ITSN2 – Intersectin-2 in Homo sapiens (entries 1 to 283 of 566)

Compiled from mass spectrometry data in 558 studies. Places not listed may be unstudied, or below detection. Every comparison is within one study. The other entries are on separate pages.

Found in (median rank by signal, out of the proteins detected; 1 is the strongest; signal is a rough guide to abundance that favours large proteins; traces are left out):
• OCI-Ly1 cells — no. 320 of 7900 (1 study)
• urinary bladder — no. 180 of 1600 (1 study)
• pleura — no. 650 of 5500 (1 study)
• BT-20 cells — no. 810 of 8100 (1 study)
• RC-K8 cells — no. 820 of 7800 (1 study)
• JJN-3 cells — no. 890 of 8400 (1 study)
• peripheral blood mononuclear cells — no. 880 of 6100 (4 studies, 680 to 2600)
• NCI-H929 cells — no. 1000 of 8500 (1 study)
• K029A cells — no. 950 of 6600 (1 study)
• NALM-6 cells — no. 1100 of 8100 (1 study)
• NCI-H1568 cells — no. 1000 of 7200 (1 study)
• T2 cells — no. 870 of 4700 (1 study)
• CA1 region of hippocampus — no. 930 of 5300 (1 study)
• THP-1 macrophages (Homo sapiens with Vaccinia virus) — no. 1100 of 7200 (1 study)
• A549 cells (Homo sapiens with Simian adenovirus Y25 with Severe acute respiratory syndrome coronavirus 2) — no. 1100 of 6400 (1 study)
• perirhinal cortex — no. 1000 of 4900 (1 study)
• prefrontal cortex — no. 1400 of 8500 (1 study)
• LM2 cells — no. 1300 of 7400 (1 study)
• ARPE-19 cells — no. 1300 of 8300 (1 study)
• HT-1080 cells — no. 1400 of 8200 (3 studies, 1400 to 3400)
• kidney tubular epithelial cells — no. 1600 of 9200 (1 study)
• giant cell tumor of bone cells — no. 1500 of 7000 (1 study)
• renal proximal tubular epithelial cells (Homo sapiens with BK polyomavirus) — no. 1600 of 7500 (1 study)
• osteoblasts — no. 1500 of 7100 (1 study)
• renal proximal tubular epithelial cells — no. 1600 of 7500 (1 study)
• synovial membrane — no. 1500 of 7000 (1 study)
• intermediate monocytes — no. 1200 of 4100 (1 study)
• dermal microvascular endothelial cells — no. 1500 of 6700 (2 studies, 1100 to 1900)
• head and neck squamous cell carcinoma tumor — no. 1800 of 9200 (1 study)
• MRC-5 cells — no. 1400 of 5900 (1 study)
• TIG-3 cells — no. 1500 of 6700 (1 study)
• KBM-7 cells — no. 1600 of 7500 (1 study)
• MRC-5 cells (Homo sapiens with Simian adenovirus Y25 with Severe acute respiratory syndrome coronavirus 2) — no. 1500 of 5900 (1 study)
• 1BR3-hTERT cells — no. 1700 of 7400 (1 study)
• urothelial cells — no. 1700 of 7500 (1 study)
• TEX cells — no. 1700 of 6800 (1 study)
• CD34+ hematopoietic stem/progenitor cells — no. 1700 of 7000 (1 study)
• 451Lu cells — no. 1300 of 4000 (1 study)
• bone marrow mesenchymal stem cells — no. 1700 of 7100 (1 study)
• HFFF-TERT fibroblasts (Homo sapiens with human cytomegalovirus) — no. 1700 of 7300 (1 study)
• skin-derived mast cells — no. 1300 of 4100 (1 study)
• fibroblasts (Homo sapiens with Human betaherpesvirus 5) — no. 1700 of 6900 (1 study)
• mesangial cells — no. 1700 of 6800 (1 study)
• urothelial cells (Homo sapiens with BK polyomavirus) — no. 1800 of 7500 (1 study)
• iPSC-derived microglia — no. 1700 of 6700 (2 studies, 830 to 2700)
• temporal lobe — no. 1300 of 3800 (1 study)
• SK-MEL-28 cells — no. 2300 of 11000 (1 study)
• blood platelets — no. 1300 of 3700 (2 studies, 1000 to 1700)
• Hs 578T cells — no. 1700 of 5600 (2 studies, 850 to 2500)
• spleen — no. 1300 of 3200 (1 study)
• A-498 cells — no. 1900 of 7400 (1 study)
• blood serum — no. 830 of 1300 (1 study)
• cervical squamous cell carcinoma cells — no. 1800 of 6300 (1 study)
• HFFF-TERT fibroblasts (Homo sapiens with Human betaherpesvirus 5) — no. 1900 of 7000 (2 studies, 1800 to 2100)
• fibroblasts (Homo sapiens with human cytomegalovirus) — no. 1900 of 6600 (1 study)
• macrophages — no. 1400 of 3900 (1 study)
• osteosarcoma cells — no. 2000 of 7100 (1 study)
• LNCaP AI cells — no. 2000 of 6700 (1 study)
• U1 cells (Homo sapiens with Human immunodeficiency virus 1) — no. 1900 of 6400 (1 study)
• decidua — no. 1000 of 1900 (1 study)
• kidney cortex — no. 1900 of 6200 (1 study)
• parietal cortex — no. 1500 of 3700 (1 study)
• kidney tubulointerstitium — no. 2000 of 6800 (1 study)
• ovarian clear cell carcinoma cells — no. 1900 of 6100 (1 study)
• kidney tubules — no. 1700 of 5000 (1 study)
• U-937 cells — no. 2000 of 6400 (3 studies, 1300 to 2900)
• N/TERT-1 keratinocytes — no. 2100 of 6900 (1 study)
• trophectoderm-like cells — no. 2400 of 8600 (1 study)
• frontal cortex — no. 1800 of 5300 (2 studies, 1300 to 2400)
• metastatic pancreatic ductal adenocarcinoma tumor — no. 2100 of 7000 (1 study)
• HFFF-TERT fibroblasts — no. 2100 of 6900 (2 studies, 1500 to 2700)
• HFFF-TERT fibroblasts (Homo sapiens with Vaccinia virus) — no. 2200 of 6900 (2 studies, 1600 to 2700)
• luminal progenitor cells — no. 2000 of 5800 (1 study)
• Ishikawa cells — no. 2100 of 6800 (1 study)
• HEL92.1.7 cells — no. 2000 of 5800 (1 study)
• cultured breast cell line — no. 2200 of 6900 (1 study)
• pancreatic tumor — no. 2400 of 8200 (2 studies, 2200 to 2500)
• A549-ACE2 cells (Homo sapiens with Severe acute respiratory syndrome coronavirus 2) — no. 2000 of 5500 (2 studies, 1000 to 2900)
• HaCaT cells (Homo sapiens with Human alphaherpesvirus 1) — no. 2000 of 5800 (1 study)
• pancreatic neuroendocrine neoplasm — no. 2200 of 7000 (1 study)
• anterior lens capsule — no. 2000 of 5500 (1 study)
• bronchial epithelial cells (Homo sapiens with Severe acute respiratory syndrome coronavirus 2) — no. 2000 of 5400 (1 study)
• SNU-C5 cells (Homo sapiens with Escherichia coli) — no. 2600 of 9100 (1 study)
• colon — no. 2100 of 5800 (2 studies, 1600 to 2600)
• tumor pericytes — no. 2000 of 5600 (1 study)
• A549-hACE2 cells — no. 2300 of 6700 (1 study)
• SET-2 cells — no. 2100 of 5900 (1 study)
• organotypic epidermis — no. 2300 of 6700 (1 study)
• lymphoma cell lines — no. 2600 of 9100 (1 study)
• lung — no. 2400 of 7300 (4 studies, 2000 to 3700)
• granulosa cells — no. 1900 of 4600 (1 study)
• 1321N1 cells — no. 2900 of 11000 (1 study)
• A549-hACE2 cells (Homo sapiens with Severe acute respiratory syndrome coronavirus 2) — no. 2300 of 6700 (1 study)
• SNU-C5 cells — no. 2500 of 8000 (1 study)
• LS180 cells — no. 2900 of 11000 (1 study)
• LP-1 cells — no. 2500 of 8100 (1 study)
• Panc 10.05 cells — no. 2100 of 5500 (1 study)
• A549-ACE2 cells — no. 2100 of 5300 (2 studies, 1100 to 3000)
• appendix — no. 1300 of 2000 (1 study)
• colorectal tumor — no. 2800 of 10000 (1 study)
• HPAC cells — no. 2200 of 6100 (1 study)
• RKO cells — no. 2400 of 7000 (5 studies, 1600 to 4100)
• monocytes — no. 1800 of 3900 (1 study)
• monocyte-derived macrophages — no. 2200 of 5700 (6 studies, 2000 to 4300)
• GP2d cells — no. 2300 of 6200 (1 study)
• valve interstitial cells — no. 2500 of 7600 (1 study)
• WM239A cells — no. 2400 of 7200 (1 study)
• VL-17A cells — no. 2300 of 6100 (1 study)
• platelets — no. 1700 of 3500 (4 studies, 1400 to 2200)
• MM.1S cells — no. 2300 of 5900 (7 studies, 1100 to 3600)
• CD4+ T cells — no. 2600 of 7700 (2 studies, 2100 to 3100)
• bronchial epithelial cells (Homo sapiens with Severe acute respiratory syndrome-related coronavirus) — no. 2200 of 5400 (1 study)
• SK-OV-3 cells — no. 1900 of 3900 (3 studies, 840 to 2400)
• fibroblasts (Homo sapiens with Murine respirovirus) — no. 2500 of 7300 (1 study)
• tumor — no. 2400 of 6200 (1 study)
• liver spheroids — no. 2300 of 5900 (1 study)
• white matter — no. 2500 of 6900 (1 study)
• blood neutrophils — no. 1900 of 4000 (6 studies, 1100 to 2400)
• neutrophils — no. 1700 of 3200 (3 studies, 1200 to 2900)
• OCI cells — no. 1600 of 2900 (1 study)
• SD-1 cells — no. 2300 of 5700 (1 study)
• Ramos cells — no. 2300 of 5500 (4 studies, 1400 to 2700)
• breast tumor — no. 2100 of 4900 (1 study)
• stratum corneum — no. 1800 of 3500 (1 study)
• melanoma — no. 2600 of 7400 (2 studies, 2600 to 2700)
• esophagus — no. 2300 of 5800 (3 studies, 1700 to 2900)
• fibroblasts — no. 2600 of 7300 (3 studies, 2100 to 3000)
• mature monocyte-derived dendritic cells — no. 1900 of 3800 (1 study)
• SUM159PT cells — no. 2500 of 6400 (3 studies, 2400 to 2600)
• D283 Med cells — no. 3000 of 9600 (1 study)
• MCF-7 cells — no. 2600 of 6900 (14 studies, middle half 2200 to 4200)
• low-grade serous ovarian carcinoma cell lines — no. 2300 of 5500 (1 study)
• temporal cortex — no. 2200 of 4800 (2 studies, 1700 to 2600)
• THP-1 macrophages — no. 2300 of 5500 (4 studies, 1100 to 3700)
• brain — no. 2000 of 4300 (2 studies, 1500 to 2600)
• T cells — no. 2200 of 5100 (3 studies, 1800 to 2600)
• hippocampus — no. 2200 of 4800 (3 studies, 890 to 2700)
• KM12L4a cells — no. 2400 of 5600 (1 study)
• A549 cells (Homo sapiens with Influenza A virus) — no. 3000 of 8800 (2 studies, 2300 to 3700)
• A375 cells — no. 2600 of 6500 (8 studies, middle half 1900 to 3700)
• right atrium — no. 2300 of 5200 (1 study)
• KG-1 cells — no. 2500 of 6000 (1 study)
• CD8+ T cell clones — no. 1700 of 2800 (1 study)
• prostate cancer cells — no. 2900 of 8400 (2 studies, 2100 to 3800)
• bronchial epithelial cells — no. 2400 of 5500 (1 study)
• ME-1 cells — no. 2400 of 5800 (1 study)
• SKM-1 cells — no. 2500 of 6000 (1 study)
• SK-MEL-2 cells — no. 2600 of 6600 (1 study)
• bone marrow plasma cells — no. 2300 of 4900 (2 studies, 2000 to 2600)
• occipital cortex — no. 2000 of 3800 (1 study)
• HL-60 cells — no. 2500 of 5900 (1 study)
• heart left ventricle — no. 2700 of 6800 (2 studies, 2500 to 2900)
• Kasumi-1 cells — no. 2400 of 5000 (2 studies, 1600 to 3100)
• CD4+CCR6+ T cells — no. 2300 of 5000 (1 study)
• SK-BR-3 cells — no. 2500 of 5700 (2 studies, 2400 to 2600)
• OVCAR-8 cells — no. 2700 of 6600 (1 study)
• MUTZ-3 cells — no. 2200 of 4200 (1 study)
• T47D cells — no. 2400 of 5200 (2 studies, 2100 to 2700)
• NCI-H2030 cells — no. 2500 of 5600 (2 studies, 2300 to 2700)
• Caco-2 cells (Homo sapiens with Severe acute respiratory syndrome coronavirus 2) — no. 2700 of 6300 (2 studies, 2200 to 3100)
• OV81.2 cells — no. 2800 of 7200 (1 study)
• RS4;11 cells — no. 2600 of 5800 (1 study)
• PSN1 cells — no. 3200 of 8900 (1 study)
• mature monocyte-derived dendritic cells (Homo sapiens with human herpesvirus 2) — no. 2100 of 3800 (1 study)
• memory T cells — no. 2500 of 5500 (1 study)
• naive T cells — no. 2500 of 5400 (1 study)
• mammary xenograft tumor (Homo sapiens with Mus musculus) — no. 3100 of 8100 (1 study)
• dermal lymphatic endothelial cells — no. 2400 of 4600 (1 study)
• embryoid bodies — no. 3400 of 9500 (1 study)
• MDA-MB-231 cells — no. 2700 of 5900 (13 studies, middle half 1800 to 3300)
• kidney — no. 2600 of 5400 (2 studies)
• pericytes (Homo sapiens with Severe acute respiratory syndrome coronavirus 2) — no. 2800 of 6500 (1 study)
• KG-1a cells — no. 2700 of 6000 (1 study)
• OPM-2 cells — no. 3200 of 8100 (1 study)
• DU145 cells — no. 2700 of 6000 (1 study)
• HEL cells — no. 2600 of 5500 (1 study)
• MDA-MB-231-LM2 cells — no. 2600 of 5600 (1 study)
• ERα-CALUX cells — no. 2400 of 4700 (1 study)
• low-grade serous ovarian cancer cells — no. 2100 of 3400 (1 study)
• THP-1 cells — no. 2800 of 6100 (9 studies, middle half 2000 to 3400)
• SEM cells — no. 3200 of 8100 (1 study)
• PANC-1 cells — no. 3000 of 7200 (4 studies, 2100 to 3700)
• exocrine pancreas — no. 2700 of 5800 (2 studies, 2600 to 2900)
• AsPC-1 cells — no. 2900 of 6700 (1 study)
• hTERT RPE-1 cells — no. 3200 of 7800 (2 studies, 2000 to 4400)
• pericytes (Homo sapiens with Human immunodeficiency virus 1 with Severe acute respiratory syndrome coronavirus 2) — no. 2900 of 6500 (1 study)
• monocyte-derived mature dendritic cells — no. 2300 of 3900 (1 study)
• pericytes — no. 2900 of 6500 (1 study)
• mesenchymal stem cells — no. 3000 of 6900 (2 studies, 2700 to 3400)
• HMy2.C1R cells — no. 3200 of 7700 (1 study)
• soleus muscle — no. 2800 of 5800 (1 study)
• LS1034 cells — no. 3300 of 7900 (1 study)
• SW1990 cells — no. 3100 of 7000 (1 study)
• T-ALL cells — no. 3200 of 7500 (1 study)
• Caco-2 cells — no. 3100 of 6800 (3 studies, 1100 to 3400)
• SaOS-2 cells — no. 3100 of 7000 (1 study)
• MIA PaCa-2 cells — no. 3100 of 6800 (5 studies, 2600 to 5400)
• foreskin fibroblasts — no. 3200 of 7200 (1 study)
• U2OS cells — no. 3100 of 7000 (10 studies, middle half 2000 to 3900)
• EGI-1 cells — no. 2900 of 5800 (1 study)
• Mono-Mac-6 cells — no. 2900 of 6000 (1 study)
• KM12C cells — no. 3100 of 6800 (1 study)
• MDA-MB-468 cells — no. 3100 of 6700 (3 studies, 2200 to 3100)
• MFM223 and MDA-MB-231 cells — no. 3100 of 6900 (1 study)
• monocyte-derived mature dendritic cells (Homo sapiens with Human alphaherpesvirus 2) — no. 2400 of 3900 (1 study)
• Calu-3 cells (Homo sapiens with Severe acute respiratory syndrome coronavirus 2) — no. 3300 of 7400 (3 studies, 2000 to 3600)
• cerebral cortex — no. 3000 of 6200 (2 studies, 2500 to 3500)
• monocyte-derived mature dendritic cells (Homo sapiens with Human alphaherpesvirus 1) — no. 2400 of 3900 (1 study)
• BT-474 cells — no. 2900 of 5800 (4 studies, 2100 to 4800)
• pancreas — no. 2800 of 5400 (2 studies, 1500 to 4200)
• entorhinal cortex — no. 2700 of 4800 (1 study)
• A549 cells — no. 3300 of 7300 (18 studies, middle half 2000 to 3700)
• LX-2 cells — no. 3300 of 7300 (2 studies, 2000 to 4600)
• umbilical vein endothelial cells — no. 3000 of 5900 (3 studies, 2900 to 4700)
• cultured cancer cells — no. 3600 of 8300 (1 study)
• SKOV3-IP1 cells — no. 3100 of 6300 (1 study)
• NB4 cells — no. 3000 of 6000 (1 study)
• MM6 cells — no. 3000 of 5900 (1 study)
• TT cells — no. 3500 of 8100 (1 study)
• PL-21 cells — no. 3000 of 5700 (1 study)
• iPSC-derived retinal pigment epithelium — no. 3400 of 7600 (1 study)
• aortic endothelial cells — no. 3100 of 6100 (2 studies, 2200 to 4000)
• KM12SM cells — no. 3200 of 6700 (1 study)
• cancer cell lines — no. 3200 of 6600 (1 study)
• endothelial cells — no. 2600 of 4300 (1 study)
• HUVEC — no. 3400 of 7500 (4 studies, 2600 to 4000)
• A549-ACE2 cells (Homo sapiens with Severe acute respiratory syndrome-related coronavirus) — no. 2700 of 4800 (1 study)
• adrenal gland — no. 3300 of 6900 (2 studies, 2800 to 3800)
• UT-7 cells — no. 3000 of 5900 (1 study)
• Flp-In T-REx 293 cells — no. 3600 of 8300 (1 study)
• blood outgrowth endothelial cells — no. 3600 of 8300 (1 study)
• chronic lymphocytic leukemia cells — no. 2500 of 4000 (2 studies, 2100 to 2900)
• BLM cells — no. 3500 of 7700 (1 study)
• gastric cancer cell lines — no. 3500 of 7500 (1 study)
• colorectal cancer organoids — no. 3200 of 6200 (1 study)
• pelvis bone marrow — no. 3000 of 5500 (1 study)
• thyroid gland — no. 2500 of 4000 (1 study)
• HepG2 cells — no. 3500 of 7400 (14 studies, middle half 3300 to 3900)
• brain microvascular endothelial cells — no. 2900 of 5100 (4 studies, 2800 to 3200)
• mammary epithelial and breast cancer cell lines — no. 2600 of 4300 (1 study)
• H1299 cells — no. 3500 of 7500 (2 studies, 2700 to 4300)
• CD8+ CAR-T cells — no. 3200 of 6400 (1 study)
• BT-549 cells — no. 3200 of 6100 (2 studies, 2600 to 3800)
• mature monocyte-derived dendritic cells (Homo sapiens with human herpesvirus 1) — no. 2500 of 3800 (1 study)
• MD55A3 cells — no. 3600 of 7700 (1 study)
• EA.hy926 cells — no. 3600 of 7900 (2 studies, 3400 to 3800)
• AML cells — no. 3100 of 5800 (4 studies, 1500 to 3700)
• LS174T cells — no. 3200 of 6000 (1 study)
• HCT116 cells — no. 3400 of 7100 (12 studies, middle half 2100 to 4100)
• aortic smooth muscle cells — no. 3000 of 5300 (1 study)
• skin — no. 2600 of 4100 (4 studies, 2200 to 3700)
• SK-MEL-147 cells — no. 3700 of 8000 (1 study)
• VCaP cells — no. 3500 of 7100 (1 study)
• Calu-3 cells — no. 3600 of 7400 (2 studies, 3500 to 3600)
• liver endothelial cells — no. 3800 of 8400 (1 study)
• OCI-AML3 cells — no. 3200 of 6000 (1 study)
• OCI-AML2 cells — no. 3200 of 6100 (1 study)
• Jurkat cells — no. 3500 of 7100 (10 studies, middle half 3200 to 3700)
• pelvis — no. 3100 of 5400 (1 study)
• gingival fibroblasts (Homo sapiens with Human alphaherpesvirus 1) — no. 3000 of 5200 (1 study)
• PLB-985 cells — no. 3200 of 5900 (1 study)
• OCI-AML5 cells — no. 3200 of 5900 (1 study)
• lung endothelial cells — no. 3900 of 8500 (1 study)
• pancreatic islets — no. 3200 of 5800 (2 studies, 2700 to 3700)
• 22Rv1 cells — no. 3500 of 7000 (2 studies, 2500 to 4500)
• MV4-11 cells — no. 3500 of 7000 (4 studies, 3200 to 4200)
• SU.86.86 cells — no. 3700 of 7900 (1 study)
• SIG-M5 cells — no. 3200 of 5800 (1 study)
• HMC3 cells — no. 3800 of 8100 (2 studies, 2900 to 4700)
• HLE-B3 cells — no. 2900 of 4600 (1 study)
• SW620 cells — no. 3600 of 7300 (2 studies, 3500 to 3700)
• SCC13 cells — no. 2800 of 4400 (1 study)
• K562 cells — no. 3600 of 7100 (13 studies, middle half 3000 to 4200)
• iPSC-derived macrophages — no. 3600 of 7200 (2 studies, 2000 to 5200)
• endothelial colony forming cells — no. 3900 of 8300 (1 study)
• kidney endothelial cells — no. 3900 of 8500 (1 study)
• A431 cells — no. 3800 of 8000 (2 studies, 3500 to 4000)
• KM12 cells — no. 3200 of 5500 (2 studies, 2800 to 3500)
• brain endothelial cells — no. 3900 of 8500 (1 study)
• MOLT-4 cells — no. 3200 of 5600 (2 studies, 3000 to 3400)
• cancer-associated fibroblasts — no. 3500 of 6700 (2 studies, 3300 to 3700)
• HEK293 cells — no. 3600 of 7200 (19 studies, middle half 2700 to 4400)
• cardiac endothelial cells — no. 4000 of 8400 (1 study)